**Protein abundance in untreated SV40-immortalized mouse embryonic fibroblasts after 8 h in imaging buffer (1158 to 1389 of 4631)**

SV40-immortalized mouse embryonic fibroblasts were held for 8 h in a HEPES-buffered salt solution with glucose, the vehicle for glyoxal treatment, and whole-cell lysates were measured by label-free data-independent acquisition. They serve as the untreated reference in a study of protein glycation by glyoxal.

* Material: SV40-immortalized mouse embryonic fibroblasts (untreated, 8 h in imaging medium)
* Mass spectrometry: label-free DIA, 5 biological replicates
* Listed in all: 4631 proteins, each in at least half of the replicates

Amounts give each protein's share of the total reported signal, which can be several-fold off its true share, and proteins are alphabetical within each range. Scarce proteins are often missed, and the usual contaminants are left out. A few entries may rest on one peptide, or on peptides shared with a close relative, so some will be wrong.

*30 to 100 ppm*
Acad9; Acadm; Aco1; Acsl3; Actr1a; Adnp; Agps; Ahctf1; Ak1; Ap1g1; Arf6; Arl3; Arl8a; Atox1; Atp13a1; Atrx; Bag2; Bag3; Bax; Bcat1; Bles03; Blvra; Bop1; Btf3l4; Camk2b; Camk2d; Capn1; Carm1.
Cav1; Cbx5; Ccar2; Ccdc22; Ccdc47; Cd109; Cdk11b; Celf1; Cfdp1; Cherp; Clpp; Cluh; Col12a1; Comt; Cops3; Cops6; Copz1; Cox6b1; Csnk2b; Cstf3; Ctbp1; Ctnnb1; Ctsa; Cul1; Cul5; Cyrib; Dap; Dazap1.
Dbn1; Dbnl; Dcps; Ddah1; Ddx27; Ddx42; Dnajb11; Dnajc3; Dnajc7; Dnpep; Dpp3; Dpy30; Drg1; Dynlrb1; Eci1; Edf1; Ehd4; Eif3k; Eloc; Erh; Erlin2; Ero1a; Esyt2; Fam162a; Farp1; Filip1l; Fip1l1; Fkbp2.
Fkbp9; Fmr1; Fxr2; Gclc; Gemin5; Glod4; Gmfb; Gnl1; Gnl3; Gorasp2; Gtf2f1; H3-5/H3-3a; Has1; Hdgfl3; Heatr3; Hmgb3; Hmox1; Hnrnph2; Hspa14; Hypk; Iars2; Idh3g; Ikbip; Impdh1; Letm1; Lmf2; Lmnb2; Lrrc47.
Lsm2; Luc7l3; Me2; Memo1; Mia3; Mlec; Mrc2; Mrpl1; Mrpl12; Naa10; Naa50; Napa; Ncam1; Nceh1; Nckap1; Ndufa10; Ndufv1; Nedd8; Nln; Nup54; Ogfr; Ogt; Pabpn1; Pak1; Pcnp; Pdia5; Pds5a; Pdzd4.
Pea15; Pes1; Pfdn6; Pigs; Plp2; Plrg1; Poldip3; Polr2a; Polr2b; Ppp1r10; Ppp1r7; Ppp1r8; Prkaca; Prkar1a; Prpf38b; Prrc2a; Psmd9; Psme3; Pspc1; Ptcd3; Ptpn9; Pum3; Purb; Qdpr; Rab18; Rab5c; Rab8a; Rad21.
Rad50; Raver1; Rbmxl1; Rbpj; Rcn1; Rfc2; Rfc4; Rfc5; Rps29; Rrp12; Rrp9; Sar1a; Sart1; Sart3; Sec61b; Sec63; Sephs1; Sh3glb1; Smarce1; Smu1; Smurf1; Snrpg; Snx4; Snx5; Sqstm1; Srsf6; Stx12; Stxbp1.
Sympk; Syne3; Thy1; Tial1; Tm9sf3; Tmed2; Tmem109; Tmtc3; Tnks1bp1; Tomm22; Tomm40; Tor1aip1; Trip13; Tuba4a; Twf1; Txndc12; Ubap2; Ube2m; Ubtf; Ufd1; Uhrf1; Uqcrfs1; Usp15; Usp4; Utp15; Vat1l; Vcam1; Vwa8.
Wdr3; Wdr46; Wdr6; Wdr77; Xab2; Xpnpep1; Zmpste24; Znf207.